**Gallus gallus RF_PROK_I domain-containing protein (MRPL58) [F1NND9]**

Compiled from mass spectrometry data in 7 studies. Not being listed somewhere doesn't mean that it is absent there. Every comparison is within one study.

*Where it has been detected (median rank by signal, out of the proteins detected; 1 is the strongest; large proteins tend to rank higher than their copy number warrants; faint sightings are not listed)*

• chondrogenic micromass culture — rank 1600 of 5900 (1 study)
• liver — rank 1800 of 5300 (1 study)
• midbrain — rank 1900 of 5800 (1 study)
• DT40 cells — rank 2000 of 4100 (1 study)
• brain — rank 3700 of 6300 (1 study)
• bursa of Fabricius (Gallus gallus with Reticuloendotheliosis virus) — rank 3800 of 5600 (1 study)

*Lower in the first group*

• day 6 vs day 1 of chondrogenic culture [chondrogenic micromass cultures from chicken embryonic limb bud chondroprogenitor cells]: 2.6× (n=3)

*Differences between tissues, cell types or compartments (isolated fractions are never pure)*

• migrasomes (trypsin) vs cell body [Gallus gallus embryo cells]: 2.4× higher (n=2)